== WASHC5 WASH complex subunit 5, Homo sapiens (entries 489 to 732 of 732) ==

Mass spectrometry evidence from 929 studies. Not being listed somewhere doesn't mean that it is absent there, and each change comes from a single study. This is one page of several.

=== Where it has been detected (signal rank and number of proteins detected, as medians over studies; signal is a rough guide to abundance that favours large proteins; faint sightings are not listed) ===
neural stem cells — no. 3400 of 8400 (2 studies, 3200 to 3500)
prostate cancer organoids — no. 3100 of 7100 (1 study)
HCT116 cells — no. 3000 of 6700 (18 studies, middle half 2400 to 3700)
pancreatic stroma — no. 2700 of 5300 (1 study)
NCI-H1975 cells — no. 3300 of 7900 (1 study)
OKF6/TERT1 cells — no. 2400 of 4100 (1 study)
sperm — no. 2600 of 5000 (3 studies, 1100 to 3400)
thyroid gland — no. 2400 of 4100 (2 studies, 2100 to 2700)
H460 cells — no. 3000 of 6500 (1 study)
trophoblast stem cells — no. 2700 of 5200 (2 studies, 2000 to 3400)
SKOV3-IP1 cells — no. 3000 of 6300 (1 study)
iPSC-derived cardiac cells — no. 3100 of 6800 (1 study)
C3A cells — no. 2200 of 3400 (1 study)
ovarian carcinoma — no. 2500 of 4400 (1 study)
trophectoderm stem cells — no. 2100 of 3000 (1 study)
trophectoderm-like cells — no. 3500 of 8600 (1 study)
MKL-1 cells (Homo sapiens with Merkel cell polyomavirus) — no. 2400 of 3900 (1 study)
HCT-15 cells — no. 2900 of 5900 (2 studies, 1500 to 4300)
neural progenitor cells — no. 3300 of 7500 (2 studies, 3100 to 3500)
NB4 cells — no. 2700 of 4900 (2 studies, 2100 to 3200)
THP-1 cells (Homo sapiens with Mycobacterium marinum) — no. 2100 of 3100 (1 study)
jejunal enteroids — no. 3100 of 6700 (1 study)
iPSC-derived cortical neurons — no. 2800 of 5500 (2 studies, 2000 to 3700)
T cells — no. 2700 of 5100 (3 studies, 2500 to 3200)
MelJuSo cells — no. 2700 of 5000 (2 studies, 2200 to 3200)
urothelial tumoroids — no. 2400 of 3800 (1 study)
OPM-2 cells — no. 3400 of 8100 (1 study)
prostate cancer cells — no. 3800 of 9600 (1 study)
astrocytes (Homo sapiens with Severe acute respiratory syndrome coronavirus 2) — no. 2900 of 5600 (1 study)
dentate gyrus — no. 2700 of 4900 (1 study)
parietal cortex — no. 2400 of 3700 (1 study)
naive pluripotent stem cells — no. 2600 of 4300 (1 study)
olfactory bulb — no. 2300 of 3300 (1 study)
activated CD4+ T cells — no. 2300 of 3400 (1 study)
hCMEC/D3 cells — no. 2900 of 5500 (2 studies, 2200 to 3600)
iPSC-derived cardiomyocyte differentiation culture — no. 2600 of 4400 (1 study)
vertebra bone marrow — no. 2900 of 5400 (1 study)
SW480 and SW620 cells — no. 2400 of 3700 (1 study)
skin tumor — no. 3200 of 6500 (1 study)
exocrine pancreas — no. 3000 of 5800 (2 studies, 2800 to 3200)
OMM2.5 cells — no. 2300 of 3400 (1 study)
femoral artery — no. 2400 of 3600 (1 study)
induced regulatory T cells — no. 2300 of 3500 (1 study)
pluripotent stem cell-derived neurons — no. 2500 of 4100 (1 study)
testis — no. 3000 of 5700 (1 study)
cerebral cortex — no. 3000 of 5600 (3 studies, 2000 to 3600)
urinary bladder — no. 2700 of 4600 (1 study)
CD8+ CAR-T cells — no. 3200 of 6400 (1 study)
urothelial tumor cells — no. 2500 of 3700 (1 study)
jejunal mucosa — no. 3300 of 6400 (1 study)
astrocytes (Homo sapiens with Human immunodeficiency virus 1 with Severe acute respiratory syndrome coronavirus 2) — no. 3000 of 5600 (1 study)
soleus muscle — no. 2800 of 4700 (2 studies, 2300 to 3200)
MM6 cells — no. 3100 of 5900 (1 study)
EGI-1 cells — no. 3100 of 5800 (1 study)
kidney organoids — no. 2700 of 4200 (1 study)
heart — no. 2700 of 4400 (2 studies, 2600 to 2900)
BT40 cells — no. 2800 of 4600 (1 study)
EBC-1 cells — no. 3500 of 7100 (1 study)
iPSC-derived cardiomyocytes — no. 3300 of 6400 (4 studies, 2800 to 3900)
epidermis of skin equivalent — no. 2500 of 3700 (1 study)
AMO-1 cells — no. 3000 of 5300 (1 study)
WaGa cells (Homo sapiens with Merkel cell polyomavirus) — no. 2700 of 4200 (1 study)
colorectal adenoma — no. 3000 of 5200 (2 studies, 3000 to 3100)
frontal cortex — no. 3100 of 5500 (2 studies, 2500 to 3700)
stem cell-derived cardiomyocyte aggregates — no. 2700 of 4000 (1 study)
bile duct — no. 2900 of 4600 (1 study)
occipital cortex — no. 2600 of 3800 (1 study)
NCI-H2030 cells — no. 3200 of 5600 (2 studies, 2400 to 4100)
HBEC3-KT cells — no. 2900 of 4600 (1 study)
Flp-In 293 cells — no. 3800 of 7700 (1 study)
Capan-2 cells — no. 3000 of 4900 (1 study)
colon goblet cells — no. 3600 of 6800 (1 study)
SiHa cells (Homo sapiens with Human papillomavirus type 16) — no. 2700 of 3900 (1 study)
SK-N-BE(2)-C cells — no. 3000 of 4700 (1 study)
HEK293T cells (Homo sapiens with Severe acute respiratory syndrome coronavirus 2) — no. 3200 of 5200 (1 study)
nasal epithelium ALI culture — no. 2900 of 4300 (1 study)
NT2-D1 cells — no. 3100 of 4800 (1 study)
cultured adipocytes — no. 3500 of 6000 (1 study)
nasal epithelium ALI culture (Homo sapiens with Severe acute respiratory syndrome coronavirus 2) — no. 3000 of 4300 (1 study)
transplanted colon organoids — no. 3700 of 6700 (1 study)
myotubes — no. 3200 of 4800 (1 study)
HEK293 Flp-In cells — no. 4300 of 8400 (1 study)
LP-1 cells — no. 4200 of 8100 (1 study)
bladder cancer cell lines — no. 3300 of 4900 (1 study)
ES-2 cells — no. 3300 of 4800 (1 study)
induced hepatocytes — no. 3600 of 5900 (1 study)
OV231 cells — no. 4000 of 7200 (1 study)
T-REx-293 cells — no. 4500 of 8900 (1 study)
jejunal enterocytes — no. 3800 of 6200 (1 study)
LS174T cells — no. 3800 of 6000 (1 study)
pluripotent stem cells — no. 3700 of 5600 (1 study)
KM12L4a cells — no. 3700 of 5600 (1 study)
mammary xenograft tumor (Homo sapiens with Mus musculus) — no. 4500 of 8300 (1 study)
hippocampal graft (Homo sapiens with Mus musculus) — no. 4300 of 7600 (1 study)
IGROV1 cells — no. 3600 of 5200 (1 study)
PEO1 cells — no. 4000 of 6300 (1 study)
low-grade serous ovarian carcinoma cell lines — no. 3700 of 5500 (1 study)
QBI-293 cells — no. 4400 of 7000 (1 study)
NCI-H292 cells — no. 4100 of 6000 (1 study)
KM12SM cells — no. 4300 of 6700 (1 study)
telencephalic organoids — no. 4100 of 5900 (1 study)
colon cancer cells — no. 4300 of 6100 (1 study)
KM12C cells — no. 4500 of 6800 (1 study)

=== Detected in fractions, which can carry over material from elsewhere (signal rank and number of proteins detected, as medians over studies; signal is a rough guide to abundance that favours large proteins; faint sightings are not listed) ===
metastatic melanoma tissue, extracellular vesicles — no. 160 of 6000 (1 study)
fibroblasts, organelles (Homo sapiens with Murine respirovirus) — no. 370 of 6700 (1 study)
fibroblasts, organelles — no. 390 of 6700 (1 study)
RT4 cells, amyloid fraction — no. 200 of 1300 (1 study)
A549 cells, early endosomes (Homo sapiens with Influenza A virus) — no. 760 of 7400 (1 study)
cerebral cortex, sarkosyl-insoluble fraction — no. 410 of 1800 (1 study)
A549 cells, late endosomes (Homo sapiens with Influenza A virus) — no. 830 of 7200 (1 study)
SiHa cells, cytoplasm — no. 470 of 2200 (1 study)
AMO-1 cells, cell surface — no. 600 of 3300 (1 study)
virions (Human betaherpesvirus 5 with Homo sapiens) — no. 610 of 2800 (1 study)
retinal pigment epithelium, mitochondria-enriched fraction — no. 740 of 4100 (1 study)
fibroblasts, cytosol (Homo sapiens with Murine respirovirus) — no. 890 of 5900 (1 study)
fibroblasts, cytosol — no. 910 of 6100 (1 study)
HepG2 cells, mitochondria — no. 490 of 1700 (1 study)
cerebral cortex, synaptoneurosomes — no. 920 of 5400 (1 study)
spinal cord, synaptoneurosomes — no. 990 of 5500 (1 study)
RPMI 8226 cells, cell surface — no. 800 of 3400 (1 study)
MOLM-14 cells, extracellular vesicles — no. 740 of 2800 (1 study)
iPSC-derived cortical neurons, insoluble fraction — no. 800 of 3200 (1 study)
LNCaP cells, extracellular vesicles — no. 1000 of 3800 (1 study)
PC-3 cells, extracellular vesicles — no. 1100 of 3600 (1 study)
fibroblasts, nucleus — no. 1500 of 6600 (1 study)
foreskin fibroblasts, cytoplasm — no. 1500 of 5900 (1 study)
fibroblasts, nucleus (Homo sapiens with Murine respirovirus) — no. 1600 of 6600 (1 study)
glioblastoma cells, mitochondria-associated membranes — no. 1700 of 7500 (1 study)
brain white matter, myelin — no. 1300 of 4600 (1 study)
angular gyrus, sarkosyl-insoluble fraction — no. 1700 of 7500 (1 study)
engineered vascular tissue, ECM-enriched extract (guanidine) — no. 1900 of 7800 (1 study)
engineered vascular tissue, soluble extract — no. 1900 of 8100 (1 study)
IMR-90 cells, soluble fraction — no. 1800 of 7100 (1 study)

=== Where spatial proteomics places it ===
cytosol — NCI-H727 cells, iPSC-CMs
dense cytosol — MRC-5 cells
nucleus (UniProt gives cytoplasm and cytosol) — MRC-5 cells

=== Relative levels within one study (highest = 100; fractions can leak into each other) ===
pleura cancer cell lines 100, thyroid cancer cells 90, central nervous system cancer cell lines 74, kidney cancer cell lines 73, down to bone cancer cell lines 36
Kupffer cells 100, hepatic stellate cells 69, liver sinusoidal endothelial cells 56, hepatocytes 17
foreskin fibroblasts 100, induced pluripotent stem cells 36, embryoid bodies 36
MOLM-13 cells 100, ML-2 cells 95, EOL-1 cells 91, OCI-AML3 cells 90, down to NB4 cells 28
foreskin fibroblasts 100, embryonic stem cells 23, 2102Ep cells 15
fractions of trophectoderm stem cells: nanovesicles 100, extracellular vesicles 30, whole 26
SK-N-AS cells 100, CAL-33 cells 51, HEK293T cells 49, Jurkat cells 44
MCF7 cells 100, SK-MEL-2 cells 71, BLM cells 70, LPS141 cells 70, down to K562 cells 40
AsPC-1 cells 100, Panc 10.05 cells 77, SW1990 cells 67, PANC-1 cells 56, down to MIA PaCa-2 cells 44
fractions of neural stem cells: cytosol 100, whole 78, nucleus 48
fractions of HEK293T cells: whole 100, microsomes 65, REEP5-positive ER membrane vesicles 35
fractions of HEK293T cells: whole 100, microsomes 74, SEC61b-positive ER membrane vesicles 47

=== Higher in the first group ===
SARS-CoV-2 infection (24 h) vs mock, in human Calu-3 cells: 1.6× (n=3)
gefitinib-resistant HCC827/GR vs parental HCC827, in human HCC827 lung adenocarcinoma cells: 1.5× (n=3)
cysteine-free medium vs complete medium (24 h), in human HEK293T cells: 1.7× (n=4)
venetoclax-azacitidine resistant subline vs parental, in human HL-60 acute myeloid leukemia cells: 1.6× (n=4)
Ngn2-induced neurons (18 days) vs hiPSCs, in human hiPSC-derived Ngn2-induced neurons vs human hiPSCs: 1.7× (n=2)
day 4 vs day 0 of neuronal differentiation, in H9 human embryonic stem cells differentiating into induced neurons by NGN2 induction: 1.4× (n=2)
day 6 vs day 0 of neuronal differentiation, in H9 human embryonic stem cells differentiating into induced neurons by NGN2 induction: 1.3× (n=2)
day 8 vs day 0 of neuronal differentiation, in H9 human embryonic stem cells differentiating into induced neurons by NGN2 induction: 1.3× (n=2)
day 10 vs day 0 of neuronal differentiation, in H9 human embryonic stem cells differentiating into induced neurons by NGN2 induction: 1.3× (n=2)
day 12 vs day 0 of neuronal differentiation, in H9 human embryonic stem cells differentiating into induced neurons by NGN2 induction: 1.5× (n=2)
day 7 of neuronal induction vs undifferentiated iPSCs, in human iPSC-derived cells carrying doxycycline-inducible NGN2, cultured feeder-free: 2× (n=3)
day 14 of neuronal induction vs undifferentiated iPSCs, in human iPSC-derived cells carrying doxycycline-inducible NGN2, cultured feeder-free: 2.1× (n=3)
iPSC-derived endothelial cells (day 21) vs undifferentiated iPSCs, in human iPSC-derived endothelial cells vs human induced pluripotent stem cells: 1.9× (n=3)
day 10 of neuronal differentiation vs undifferentiated iPSCs, in human KOLF2.1J iPSCs differentiated into neurons in culture: 1.7× (n=5)
day 14 of neuronal differentiation vs undifferentiated iPSCs, in human KOLF2.1J iPSCs differentiated into neurons in culture: 1.6× (n=5)
ATP6V1E1 knockdown vs non-targeting control, in lysosomes isolated by Lyso-IP from human K562 CRISPRi cells (total lysosomal extract): 1.5× (n=3)
hepatocellular carcinoma tumor vs adjacent non-tumor tissue, in liver tissue from patients with hepatocellular carcinoma: 1.8× (n=124)
day 15 of differentiation vs day 0, wild type, in human LUHMES cells differentiated towards neurons in culture: 1.8× (n=3)
CL1-5 cell line vs CL1-0 cell line, in membrane proteins from human lung adenocarcinoma cell lines: 3.8× (n=3)
TGF-β1 (10 days) vs untreated, in human MCF10A cells: 1.3× (n=2)
M2c (M-CSF, then IL-10) vs M1 (GM-CSF, then LPS and IFN-γ), in primary human monocyte-derived macrophages differentiated in vitro from blood CD14+ monocytes: 2.1× (n=4)
pancreatic ductal adenocarcinoma vs normal, in formalin-fixed paraffin-embedded pancreas tissue from people: 1.6× (n=9)
day 8 vs day 0 of neuronal induction, 2D culture, in human ReNcell neural stem cells differentiated into neurons: 1.5× (n=2)
day 18 vs day 0 of neuronal induction, 2D culture, in human ReNcell neural stem cells differentiated into neurons: 1.5× (n=2)
day 8 vs day 0 of neuronal induction, 3D culture, in human ReNcell neural stem cells differentiated into neurons: 1.5× (n=2)
day 18 vs day 0 of neuronal induction, 3D culture, in human ReNcell neural stem cells differentiated into neurons: 1.7× (n=2)
PMA-differentiated M0 macrophages vs undifferentiated THP-1 monocytes, in PMA-differentiated human THP-1 macrophages vs human THP-1 cells: 1.6× (n=3)
TA shRNA knockdown vs wild type (10 days), in human WaGa Merkel cell carcinoma cells: 1.7× (n=3)

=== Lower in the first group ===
dBET6-resistant vs parental, in human A1847 ovarian cancer cells: 1.8× (n=4)
thalidomide-degrader-resistant vs parental, in human A1847 ovarian cancer cells: 1.5× (n=4)
HIV-1 and SARS-CoV-2 co-infection vs mock, in primary human brain astrocytes cultured from healthy cortical tissue: 1.4× (n=3)
EBV infection (2 days) vs uninfected, in primary B cells isolated from human peripheral blood and cultured: 1.5× (n=3)
EBV infection (4 days) vs uninfected, in primary B cells isolated from human peripheral blood and cultured: 1.6× (n=3)
EBV infection (7 days) vs uninfected, in primary B cells isolated from human peripheral blood and cultured: 1.6× (n=3)
EBV infection (14 days) vs uninfected, in primary B cells isolated from human peripheral blood and cultured: 1.7× (n=3)
EBV infection (28 days) vs uninfected, in primary B cells isolated from human peripheral blood and cultured: 1.7× (n=3)
48 h after BCR stimulation vs before stimulation, in primary chronic lymphocytic leukemia B cells from peripheral blood of patients, cultured ex vivo: 2× (n=6)
LYSET knockout vs wild type, in lysosomes purified from human HEK293T cells: 2.8× (n=3)
50 µM mitragynine (24 h) vs DMSO vehicle, in human HT-29 colorectal adenocarcinoma cells: 1.8× (n=5)
iPSC 201B7 vs parental dermal fibroblasts, in human induced pluripotent stem cells 201B7 vs human dermal fibroblasts HDF1388 in culture: 2.1× (n=3)
day 7 of differentiation vs day 0 iPSCs, in human Ff-I01 iPSCs differentiated into hepatocyte-like cells in 2D culture: 1.7× (n=3)
day 9 of differentiation vs day 0 iPSCs, in human Ff-I01 iPSCs differentiated into hepatocyte-like cells in 2D culture: 1.5× (n=3)
day 11 of differentiation vs day 0 iPSCs, in human Ff-I01 iPSCs differentiated into hepatocyte-like cells in 2D culture: 1.7× (n=3)
day 13 of differentiation vs day 0 iPSCs, in human Ff-I01 iPSCs differentiated into hepatocyte-like cells in 2D culture: 1.7× (n=3); this study has 2 more such comparisons
LNCaP prostate cancer cells vs benign RWPE-1 cells, both in MEM, in human LNCaP prostate cancer cells vs human RWPE-1 benign prostate epithelial cells: 1.5× (n=3)
MDA-MB-231 triple-negative breast cancer cells vs non-tumorigenic MCF-10A cells, in human MDA-MB-231 breast cancer cells vs human MCF-10A breast epithelial cells: 5.2× (n=9)
vvDD-IL2 vaccinia virus infection vs mock, in human PANC-1 pancreatic carcinoma cells: 1.4× (n=4)
retinoic acid (7 days) vs vehicle, in human SH-SY5Y neuroblastoma cells: 2.1× (n=3)
MZ1-resistant vs parental, in human SUM159 breast cancer cells: 1.5× (n=4)
chronic vs acute stimulation at day 8, in in vitro stimulated primary human T cells: 1.9× (n=3)
H2O2 (60 min) vs untreated, in chromatin fraction of human U2OS cells: 2× (n=4)

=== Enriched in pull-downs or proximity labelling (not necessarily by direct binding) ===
FLAG-RSK3 pull-down vs empty FLAG vector pull-down, in anti-FLAG pull-downs from human 293GP cells: quantified only in FLAG-RSK3 (n=3)
BioID2-RPA1 pull-down vs parental cells without bait, untreated, in streptavidin pull-downs of biotinylated proteins from human HEK293 Flp-In T-REx cells: quantified only in RPA1 untreated (n=3)
BioID2-RPA3 pull-down vs parental cells without bait, untreated, in streptavidin pull-downs of biotinylated proteins from human HEK293 Flp-In T-REx cells: quantified only in RPA3 untreated (n=3)
DOR-APEX2 pull-down vs cytoplasmic GFP-APEX2 pull-down, both with non-targeting siRNA, in streptavidin pull-downs of APEX2-biotinylated proteins from human HEK293 Flp-In cells: 3.1× (n=3)
EGFP-MAST1 truncation mast27 pull-down vs EGFP alone, in GFP-Trap pull-downs from human HEK293 cells overexpressing EGFP-tagged constructs: quantified only in MAST1 trunc 27 (n=3)
EGFP-MAST1 truncation mast116 pull-down vs EGFP alone, in GFP-Trap pull-downs from human HEK293 cells overexpressing EGFP-tagged constructs: quantified only in MAST1 trunc 116 (n=3)
EGFP-MAST1 truncation mast168 pull-down vs EGFP alone, in GFP-Trap pull-downs from human HEK293 cells overexpressing EGFP-tagged constructs: quantified only in MAST1 trunc 168 (n=3)
TurboID-TMEM192 vs cytosolic TurboID-NES, both after starvation and replenishment, in streptavidin pull-downs of biotinylated proteins from human Flp-In T-REx 293 cells expressing TurboID fusions: 59× (n=3)
H1.2 pull-down vs empty beads, in Strep-Tactin pull-downs from human HEK293T cell lysate: 110× (n=3)
FAM134B BiCAP pull-down vs control vector pull-down, in anti-GFP BiCAP pull-downs from human HEK293T cells co-expressing V1 and V2 constructs: 3.1× (n=3)
FAM134B BiCAP pull-down vs control vector pull-down, both with Torin 1, in anti-GFP BiCAP pull-downs from human HEK293T cells co-expressing V1 and V2 constructs: 3.8× (n=3)
PSMC2-BirA* pull-down vs BirA* alone, in streptavidin pull-downs from human HEK293T (Flp-In T-REx 293) cells with tetracycline-induced expression of the biotin ligase BirA*, grown with biotin: 4× (n=4)
BioID2-LRRK2 pull-down vs BioID2 tag alone, in BioID2 streptavidin pull-downs from human HEK293T cells: 9.5× (n=9)
UltraID-MALT1 wild type vs UltraID-P2A-MALT1 control, in streptavidin pull-downs of biotin-labelled proteins from MALT1-knockout Jurkat cells reconstituted with UltraID constructs: quantified only in UltraID-MALT1 wt (n=3)
IFNAR1-TurboID vs Lyn11-GFP-TurboID, no IFN-α2, in streptavidin pull-downs of biotinylated proteins from human MRC-5/hTERT lung fibroblasts expressing TurboID fusions: 26× (n=2)
IFNAR1-TurboID vs Lyn11-GFP-TurboID, both with IFN-α2 for 20 min, in streptavidin pull-downs of biotinylated proteins from human MRC-5/hTERT lung fibroblasts expressing TurboID fusions: 13× (n=3)
IFNAR1-TurboID vs Lyn11-GFP-TurboID, both with IFN-α2 for 60 min, in streptavidin pull-downs of biotinylated proteins from human MRC-5/hTERT lung fibroblasts expressing TurboID fusions: 23× (n=3)
IFNAR2-TurboID vs Lyn11-GFP-TurboID, no IFN-α2, in streptavidin pull-downs of biotinylated proteins from human MRC-5/hTERT lung fibroblasts expressing TurboID fusions: 6.8× (n=3)
IFNAR2-TurboID vs Lyn11-GFP-TurboID, both with IFN-α2 for 20 min, in streptavidin pull-downs of biotinylated proteins from human MRC-5/hTERT lung fibroblasts expressing TurboID fusions: 2.4× (n=3)
HSP27 immunoprecipitation vs beads-only control, in anti-HSP27 immunoprecipitations from human PC-3 prostate cancer cells: 5× (n=3)
surface-biotinylated capture vs control capture, normoxia, in streptavidin pull-downs from human U87MG glioma cells: 4.7× (n=3)
endocytosed biotinylated capture vs control capture, normoxia, in streptavidin pull-downs from human U87MG glioma cells: 4.1× (n=3)

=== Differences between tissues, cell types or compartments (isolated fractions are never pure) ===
embryonal carcinoma cells vs foreskin fibroblasts, in Homo sapiens: 5× lower (n=3)
density fraction 8 vs fraction 1, in extracellular vesicles isolated by density gradient from postmortem brain tissue of individuals with Alzheimer's disease: 3.1× higher (n=5)
immune-enriched vs tumor-enriched cellular neighborhood, in archival FFPE triple-negative breast cancer tissue, laser-microdissected cellular neighborhoods: 1.5× higher (n=4)
cancer-associated fibroblasts vs cancer cell lines, in Homo sapiens: 1.7× higher (n=3)
nucleus vs cytosol, resting cells, in Homo sapiens CD4+ T cells: 2.4× lower (n=3)
membrane/organelle fraction vs cytosol, resting cells, in Homo sapiens CD4+ T cells: 1.8× lower (n=3)
isolated cerebral vessels vs bulk cortical tissue, in cortical brain tissue of healthy adult humans: 2.1× higher (n=4)
embryonic stem cells vs foreskin fibroblasts, in Homo sapiens: 4.3× lower (n=3)
fibroblastic foci vs IPF alveoli, in laser-capture microdissected formalin-fixed lung tissue from humans: 13× higher (n=12)
fibroblasts vs iPSCs, in Homo sapiens: 2.8× higher (n=3)
foreskin fibroblasts vs H9 embryonic stem cells, in Homo sapiens: 1.6× higher (n=3)
foreskin fibroblasts vs HS980 embryonic stem cells, in Homo sapiens: 1.7× higher (n=3)
nuclear vs cytoplasmic fraction, mock-infected, in Homo sapiens foreskin fibroblasts: 3.9× lower (n=3)
HCT116 vs HCT15 cells, both with BSA vehicle, in Homo sapiens: 1.5× lower (n=6)
microsomes vs cell lysate, in human HEK293T cells expressing cleavable epitope-tagged REEP5: 1.6× lower (n=3)
microsomes vs cell lysate, in human HEK293T cells expressing cleavable epitope-tagged SEC61b: 1.4× lower (n=3)
hepatic stellate cells vs hepatocytes, in Homo sapiens: 4.3× higher (n=3)
HUVECs vs iPSCs, in Homo sapiens: 2.1× higher (n=3)
liver sinusoidal endothelial cells vs hepatocytes, in Homo sapiens: 3.1× higher (n=3)
nucleus vs whole cell input, in human neural stem cells: 1.6× lower (n=4)
nucleus vs cytosol, in human neural stem cells: 2.1× lower (n=4)
islets vs exocrine tissue, non-pregnant, in Homo sapiens: 1.5× higher (n=6)
stroma vs tumor epithelium, in Homo sapiens: 1.9× higher (n=15)